# G3PL98 (GLOBIN domain-containing protein) in Gasterosteus aculeatus

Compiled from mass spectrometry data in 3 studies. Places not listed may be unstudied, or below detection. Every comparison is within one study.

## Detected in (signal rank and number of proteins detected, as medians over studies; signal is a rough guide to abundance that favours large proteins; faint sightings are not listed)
gill	rank 23 of 1200 (1 study)
liver	rank 49 of 710 (1 study)
body cavity fluid	rank 31 of 150 (1 study)
body cavity fluid (Gasterosteus aculeatus with Schistocephalus solidus)	rank 71 of 180 (1 study)